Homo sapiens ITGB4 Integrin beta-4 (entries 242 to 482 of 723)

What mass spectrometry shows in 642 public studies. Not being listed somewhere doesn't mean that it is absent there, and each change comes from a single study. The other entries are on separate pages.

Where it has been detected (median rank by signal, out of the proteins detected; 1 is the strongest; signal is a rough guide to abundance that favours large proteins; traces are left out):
  kidney cortex | #1700 of 6200 (1 study)
  ovarian tumor | #1900 of 7300 (3 studies, 1200 to 3100)
  triple-negative breast cancer cells | #1100 of 2300 (1 study)
  A549-ACE2 cells (Homo sapiens with Severe acute respiratory syndrome coronavirus 2) | #1700 of 6000 (2 studies, 1100 to 2400)
  kidney tubulointerstitium | #1800 of 6800 (1 study)
  astrocytes (Homo sapiens with Human immunodeficiency virus 1 with Severe acute respiratory syndrome coronavirus 2) | #1700 of 5600 (1 study)
  trophectoderm-like cells | #2100 of 8600 (1 study)
  SK-BR-3 cells | #1700 of 5600 (1 study)
  motor cortex | #1300 of 3000 (1 study)
  Hs 578T cells | #1700 of 5500 (1 study)
  lung tumor | #1800 of 5700 (4 studies, 590 to 2800)
  HCC1937 cells | #1500 of 4100 (1 study)
  MCF7 cells | #1700 of 5200 (24 studies, middle half 1200 to 2100)
  glioblastoma cells | #1900 of 6800 (4 studies, 570 to 5000)
  ascending colon | #1100 of 2300 (1 study)
  A549-ACE2 cells | #1800 of 6000 (2 studies, 960 to 2700)
  LNCaP AI cells | #2000 of 6700 (1 study)
  pancreatic cancer cells | #2000 of 7000 (2 studies, 1600 to 2400)
  HUVEC | #2200 of 8500 (3 studies, 550 to 3600)
  lung | #1800 of 5300 (6 studies, 1100 to 3100)
  LM3 cells | #1800 of 5300 (1 study)
  thyroid gland | #1600 of 4100 (2 studies, 1500 to 1700)
  A549 cells (Homo sapiens with Human adenovirus C serotype 5) | #1900 of 5600 (1 study)
  T47D cells | #1800 of 5200 (6 studies, 1200 to 2600)
  synovial membrane | #2100 of 7000 (1 study)
  BT-549 cells | #1800 of 4800 (1 study)
  HCT-15 cells | #2000 of 5900 (2 studies, 1600 to 2300)
  SUM159PT cells | #2100 of 6400 (3 studies, 840 to 4100)
  placenta | #1200 of 2000 (2 studies, 740 to 1600)
  astrocytes (Homo sapiens with Severe acute respiratory syndrome coronavirus 2) | #2000 of 5600 (1 study)
  urine | #1100 of 1800 (2 studies, 570 to 1600)
  kidney | #2100 of 6400 (1 study)
  dermal microvascular endothelial cells | #2200 of 6700 (2 studies, 2100 to 2200)
  olfactory bulb | #1500 of 3000 (2 studies, 1400 to 1500)
  lung microvascular endothelial cells | #1800 of 4600 (1 study)
  prefrontal cortex | #2500 of 8500 (1 study)
  kidney tubules | #1900 of 5000 (1 study)
  H1944 cells | #1400 of 2700 (1 study)
  pancreatic islets | #2100 of 5800 (2 studies, 1200 to 2900)
  dermal lymphatic endothelial cells | #1900 of 4600 (1 study)
  seminal vesicle | #1200 of 1800 (1 study)
  esophageal epithelium | #1400 of 2500 (1 study)
  exocrine pancreas | #2100 of 5800 (2 studies, 1700 to 2500)
  perirhinal cortex | #2000 of 4900 (1 study)
  entorhinal cortex | #2000 of 4800 (1 study)
  melanoma | #2200 of 6100 (2 studies, 1600 to 2900)
  bladder cancer cell lines | #2000 of 4900 (1 study)
  A549 cells (Homo sapiens with Influenza A virus) | #2400 of 7100 (4 studies, 860 to 4000)
  astrocytes | #2200 of 5600 (1 study)
  anterior lens capsule | #2200 of 5500 (1 study)
  MDA-MB-415 cells | #1900 of 4000 (1 study)
  white matter | #2100 of 5200 (2 studies, 2000 to 2200)
  OV81.2 cells | #2600 of 7200 (1 study)
  myocardium | #2300 of 6000 (1 study)
  vertebra | #2300 of 5700 (1 study)
  GAMG cells | #2500 of 6600 (1 study)
  differentiated neural progenitor cells | #2400 of 5900 (1 study)
  air-liquid interface bronchial epithelial cultures (Homo sapiens with Rhinovirus C) | #1300 of 1900 (1 study)
  breast tumor | #2100 of 4700 (4 studies, 1100 to 3100)
  rectal cancer | #2000 of 4000 (1 study)
  skull | #2000 of 4200 (2 studies, 1400 to 2600)
  22Rv1 cells | #2400 of 5900 (2 studies, 1100 to 3700)
  umbilical vein endothelial cells | #2400 of 5900 (3 studies, 1700 to 3500)
  brainstem | #2000 of 4000 (1 study)
  Huh7 cells | #2700 of 7200 (5 studies, 610 to 4700)
  differentiated neurons | #1800 of 3200 (1 study)
  pancreatic neuroendocrine neoplasm | #2700 of 7000 (1 study)
  T24 cells | #2900 of 7700 (2 studies, 2100 to 3700)
  A549-ACE2 cells (Homo sapiens with Severe acute respiratory syndrome-related coronavirus) | #2500 of 5700 (1 study)
  choroid plexus organoids | #2600 of 6300 (1 study)
  medulla oblongata | #1800 of 2900 (1 study)
  skull bone marrow | #2200 of 4300 (1 study)
  BT-474 cells | #2600 of 6100 (3 studies, 1600 to 3600)
  OVCAR-3 cells | #3100 of 8700 (2 studies, 2300 to 3900)
  OVSAHO cells | #2400 of 5000 (1 study)
  DU145 cells | #2700 of 6200 (2 studies, 1900 to 3500)
  KURAMOCHI cells | #2400 of 5100 (1 study)
  hippocampus | #2300 of 4800 (3 studies, 1100 to 2700)
  IGROV1 cells | #2400 of 5200 (1 study)
  Caco-2 cells | #2500 of 5200 (3 studies, 890 to 2700)
  1321N1 cells | #3600 of 11000 (1 study)
  NT2-D1 cells | #2400 of 4800 (1 study)
  SiHa cells (Homo sapiens with Human papillomavirus type 16) | #2200 of 3900 (1 study)
  vertebra bone marrow | #2600 of 5400 (1 study)
  OVCAR-8 cells | #2900 of 6600 (1 study)
  honeycomb cyst airway | #2100 of 3500 (1 study)
  pancreatic duct-like organoids | #2600 of 5200 (2 studies, 2400 to 2800)
  meninges | #2000 of 3100 (1 study)
  right atrium | #2600 of 5200 (2 studies, 2500 to 2800)
  high-grade glioma | #2500 of 4600 (1 study)
  brain | #2600 of 5100 (3 studies, 2500 to 2900)
  substantia nigra | #2600 of 5000 (2 studies, 2500 to 2800)
  pelvis | #2800 of 5400 (1 study)
  LNCaP cells | #3000 of 6600 (3 studies, 1900 to 5900)
  NCI-H1975 cells | #2800 of 5500 (2 studies, 1200 to 4400)
  mammary epithelial and breast cancer cell lines | #2500 of 4300 (1 study)
  cultured cancer cells | #3500 of 8300 (1 study)
  medulloblastoma | #3500 of 8200 (1 study)
  cerebral organoids | #2600 of 4400 (2 studies, 1800 to 3400)
  QH cells | #2300 of 3500 (1 study)
  OECM-1 cells | #3200 of 6700 (1 study)
  medulloblastoma tumor | #3600 of 8300 (1 study)
  prostate cancer organoids | #3300 of 7100 (1 study)
  endometrium | #2500 of 4000 (1 study)
  subcutaneous adipose tissue | #2800 of 4800 (2 studies, 2300 to 3300)
  left atrium | #2900 of 5300 (1 study)
  tonsil | #2900 of 5000 (1 study)
  iPSC-derived myoblasts | #3200 of 5700 (1 study)
  left ventricle | #3300 of 6100 (2 studies, 2800 to 3800)
  cerebral cortex | #3300 of 6100 (2 studies, 3000 to 3500)
  liver sinusoidal endothelial cells | #3500 of 6800 (1 study)
  PANC-1 cells | #3600 of 7200 (2 studies, 3100 to 4200)
  HMC3 cells | #3900 of 8100 (2 studies, 3400 to 4500)
  U2OS cells | #4200 of 8700 (3 studies, 3800 to 4200)
  DAOY cells | #3800 of 7000 (1 study)
  embryonic stem cells | #4400 of 8900 (1 study)
  interventricular septum | #3500 of 5400 (1 study)
  dentate gyrus | #3300 of 4900 (1 study)
  ovarian clear cell carcinoma cells | #3800 of 6100 (1 study)
  midbrain organoids | #3900 of 6300 (1 study)
  foreskin fibroblasts | #4900 of 8800 (1 study)
  endothelial colony forming cells | #4900 of 8300 (1 study)
  induced pluripotent stem cells | #4800 of 8000 (3 studies, 3800 to 5400)
  embryoid bodies | #5400 of 9500 (1 study)
  HT-1080 cells | #5600 of 8200 (1 study)
  HepG2 cells | #5700 of 8200 (3 studies, 2000 to 6500)
  iPSC-derived cardiomyocytes | #6700 of 11000 (1 study)
  Merkel cell carcinoma xenograft tumor (Homo sapiens with Mus musculus) | #6900 of 11000 (1 study)

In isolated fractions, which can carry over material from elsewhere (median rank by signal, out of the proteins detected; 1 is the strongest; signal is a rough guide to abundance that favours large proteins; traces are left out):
  HaCaT cells, cell surface | #3 of 1100 (1 study)
  pancreatic cancer cell lines, cell surface | #7 of 3600 (1 study)
  N/TERT keratinocytes, cell surface | #15 of 2800 (1 study)
  COLO 205 cells, extracellular vesicles | #19 of 2100 (1 study)
  MIA PaCa-2 cells, cell surface | #18 of 1300 (1 study)
  PANC-1 cells, cell surface | #20 of 1400 (1 study)
  SW480 cells, extracellular vesicles | #22 of 1600 (2 studies, 18 to 25)
  AGS cells, extracellular vesicles (Homo sapiens with Helicobacter pylori) | #22 of 1600 (1 study)
  keratinocytes, integrin adhesion complexes | #22 of 1500 (1 study)
  BxPC-3 cells, extracellular vesicles (Homo sapiens with Rattus norvegicus) | #23 of 960 (1 study)
  kidney organoids, cell surface | #15 of 350 (1 study)
  PNT2 cells, membranes | #45 of 3000 (1 study)
  AGS cells, extracellular vesicles | #31 of 1400 (1 study)
  NCI-H358 cells in decellularized lung scaffold, extracellular matrix extract (Homo sapiens with Rattus norvegicus) | #49 of 3000 (1 study)
  RL95-2 cells, extracellular vesicles | #38 of 1400 (1 study)
  HCT116 cells, extracellular vesicles | #47 of 1800 (1 study)
  HT-29 cells, extracellular vesicles | #53 of 2300 (1 study)
  BxPC-3 cells, extracellular vesicles | #30 of 650 (1 study)
  glioma cells, extracellular vesicles | #37 of 980 (1 study)
  HCT116 cells, membranes | #86 of 3100 (2 studies, 82 to 91)
  HPDE6-C7 cells, cell-derived extracellular matrix | #39 of 570 (1 study)
  pancreatic cancer cell lines, nucleus | #90 of 2800 (1 study)
  LoVo cells, extracellular vesicles | #77 of 2000 (1 study)
  DOK cells, migrasomes | #86 of 2300 (1 study)
  A549 cells, early endosomes (Homo sapiens with Influenza A virus) | #220 of 7400 (1 study)
  MDA-MB-231 cells, extracellular vesicles | #98 of 1200 (5 studies, 35 to 590)
  PANC-1 cells, extracellular vesicles | #150 of 2500 (1 study)
  skin, soluble ECM extract | #79 of 700 (1 study)
  Caco-2 cells, membranes | #170 of 2600 (1 study)
  MDA-MB-231 cells, cell surface | #61 of 310 (2 studies, 14 to 110)
  HCT116 cells, culture medium | #180 of 2400 (2 studies, 100 to 260)
  A549 cells, late endosomes (Homo sapiens with Influenza A virus) | #330 of 7200 (1 study)
  SK-OV-3 cells, extracellular vesicles | #140 of 1200 (1 study)
  PC-3 cells, extracellular vesicles | #140 of 1000 (3 studies, 15 to 500)
  HCT116 cells, nucleus | #280 of 4100 (2 studies, 130 to 440)
  skin, amyloid fibril extract | #200 of 1900 (1 study)
  Caco-2 cells, extracellular vesicles | #220 of 1700 (1 study)
  keratinocytes, culture medium | #200 of 1400 (2 studies, 180 to 220)
  BxPC-3 cells, culture medium | #270 of 2600 (1 study)
  NCI-H358 tumoroids, extracellular matrix extract | #270 of 2500 (1 study)
  HBEC34-KT cells, culture medium | #220 of 1400 (1 study)
  HF-TERT fibroblasts, cell surface (Homo sapiens with human cytomegalovirus) | #250 of 1700 (1 study)
  placenta, extracellular matrix | #200 of 1100 (1 study)
  iPSC-derived astrocytes, extracellular vesicles | #380 of 3600 (1 study)
  glioblastoma cells, mitochondria-associated membranes | #550 of 7500 (1 study)
  iPSC-derived astrocytes, extracellular vesicles (Homo sapiens with JC polyomavirus) | #380 of 3600 (1 study)
  N/TERT keratinocytes, culture medium | #180 of 740 (1 study)
  retinal pigment epithelium, mitochondria-enriched fraction | #430 of 4100 (1 study)
  SUIT-2 cells, culture medium | #300 of 1900 (1 study)
  pancreatic cancer cell lines, culture medium | #380 of 2900 (2 studies, 14 to 750)
  HNSCC cell lines, culture medium | #400 of 3000 (1 study)
  colorectal cancer organoids, culture medium | #450 of 3700 (1 study)
  OVCAR-8 cells, cell surface | #280 of 1300 (1 study)
  MDA-MB-231 cells, membranes | #510 of 4300 (1 study)
  colorectal cancer cell lines, culture medium | #510 of 4100 (1 study)
  HCT116 cells, mitochondria | #430 of 2700 (1 study)
  PC-3 cells, membranes | #560 of 4600 (1 study)
  DiFi cells, extracellular nanoparticles | #300 of 1300 (1 study)
  HCT116 cells, cytoplasm | #460 of 3000 (2 studies, 74 to 850)
  KM12L4a cells, culture medium | #450 of 2700 (1 study)
  LS1034 cells, culture medium | #680 of 5700 (1 study)
  spinal cord, synaptoneurosomes | #780 of 5500 (1 study)
  COLO 205 cells, culture medium | #500 of 2200 (1 study)
  plasma cells, cell surface | #640 of 3500 (1 study)
  MDA-MB-231 cells, culture medium | #570 of 2700 (1 study)
  MCF-12F cells, mitochondria | #500 of 2100 (1 study)
  HepG2 cells, mitochondria | #480 of 1700 (1 study)
  white matter, extracellular vesicles | #740 of 3500 (1 study)
  angular gyrus, sarkosyl-insoluble fraction | #1100 of 7500 (1 study)
  cancer-associated fibroblasts, culture medium | #840 of 4100 (1 study)
  ARPE-19 cells, early endosomes | #670 of 2600 (1 study)
  cerebral cortex, microvessels | #1100 of 6100 (1 study)
  lung cancer cell lines, culture medium | #940 of 4100 (1 study)
  BEAS-2B cells, cytoplasm | #920 of 3800 (1 study)
  16HBE14o- cells, microvesicles (Homo sapiens with Mycobacteroides abscessus) | #1200 of 4500 (1 study)
  SW480 cells, culture medium | #1300 of 5100 (1 study)

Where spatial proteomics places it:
  plasma membrane | U2OS cells, A549 cells
  endoplasmic reticulum (UniProt gives cell membrane and cell junction) | CFBE41o- cells

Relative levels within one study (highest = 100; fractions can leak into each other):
  upper aerodigestive tract cancer cell lines 100, esophagus cancer cell lines 61, pancreas cancer cell lines 57, stomach cancer cell lines 53, down to soft tissue cancer cell lines 6
  HCC1937 cells 100, HCC1954 cells 70, MCF7 cells 55, HCC70 cells 38, down to BT-549 cells 23
  HCC1143 cells 100, BT-20 cells 42, HCC38 cells 35, MCF7 cells 30, down to MDA-MB-157 cells 18
  MDA-MB-231 cells 100, HCC1937 cells 96, SUM185PE cells 69, MDA-MB-468 cells 62, down to BT-549 cells 41
  HT-29 cells 100, induced pluripotent stem cells 8, RKO cells 6
  embryoid bodies 100, embryonic stem cells 38, foreskin fibroblasts 33
  KYSE-270 cells 100, SU.86.86 cells 47
  PNT2 cells membranes 100, Caco-2 cells membranes 49
  NUGC cells 100, MKN cells 56, HFE cells 2
  CAL-33 cells 100, SK-N-AS cells 15, HEK293T cells 11, Jurkat cells 6
  adipocytes 100, stromal vascular fraction 2, white adipose tissue 1
  HCT116 cells 100, U2OS cells 6, RPE1 cells 4, HEK293T cells 3
  SNU-182 cells 100, SNU-387 cells 77, PH5CH hepatocytes 35, PLC/PRF/5 cells 33, down to HepG2 cells 5
  A431 cells 100, MCF7 cells 20, NCI-H1975 cells 5
  SW1990 cells 100, HPAC cells 63, AsPC-1 cells 43, Panc 10.05 cells 38, down to MIA PaCa-2 cells 1
  A549 cells 100, GAMG cells 53, MCF7 cells 23, LNCaP cells 4, down to HEK293 cells 1
  SNU-182 cells 100, SNU-387 cells 76, PH5CH cells 34, PLC/PRF/5 cells 33, down to HepG2 cells 5
  SK-OV-3 cells 100, CaOV3 cells 93, OVSAHO cells 36, KURAMOCHI cells 36, down to NIH:OVCAR-3 cells 17
  fractions of DiFi cells: extracellular vesicles 100, heavy extracellular vesicles 41, non-vesicular fraction 2
  MCF10A cells 100, MDA-MB-231 cells 25, BT-549 cells 1

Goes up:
  human A549 lung adenocarcinoma cells | bleomycin (60 ug/mL, 72 h) vs DMSO control | 1.6-fold (n=5)
  human A549 lung adenocarcinoma cells | dexamethasone (1 µM, 48 h) vs untreated | 1.9-fold (n=4)
  extracellular vesicles isolated from human amniotic fluid | term vs second trimester gestation | 3.3-fold (n=6)
  human ARPE-19 retinal pigment epithelial cells | Y-39983 ROCK inhibitor (1 µM, 48 h) vs vehicle control | 1.6-fold (n=3)
  primary human brain astrocytes cultured from healthy cortical tissue | HIV-1 and SARS-CoV-2 co-infection vs mock | 1.5-fold (n=3)
  brain tissue from human donors | c9+FTLD-TDP vs healthy control | 1.7-fold (n=10)
  differentiated epithelial cells of human colon organoids grown in vitro vs stem cells of human colon organoids grown in vitro | differentiated cells vs stem cells | 1.6-fold (n=3)
  primary human coronary artery endothelial cells cultured for 7 days | 1% O2 vs 20% O2 for 7 days | quantified only in 1% O2 (n=5)
  human neocortex-derived neuroepithelial stem cell cultures | 60 days of differentiation vs undifferentiated stem cells | 2-fold (n=3)
  human neocortex-derived neuroepithelial stem cell cultures | 90 days of differentiation vs undifferentiated stem cells | 2.2-fold (n=3)
  human neocortex-derived neuroepithelial stem cell cultures | 120 days of differentiation vs undifferentiated stem cells | 4.8-fold (n=2)
  embryoid bodies differentiated from human HS980 embryonic stem cells vs human HS980 embryonic stem cells | embryoid body differentiation vs undifferentiated stem cells | 2.6-fold (n=3)
  primary normal human epidermal keratinocytes (NHEK) expanded in culture | UVA irradiation (7 days) vs unirradiated | 1.8-fold (n=3)
  esophageal biopsies from people | active eosinophilic esophagitis vs controls without active disease | 1.8-fold (n=15)
  microdissected parenchymal regions of pancreas from pancreatic ductal adenocarcinoma patients | neoplastic parenchyma vs histologically healthy acinar parenchyma | 3.9-fold (n=9)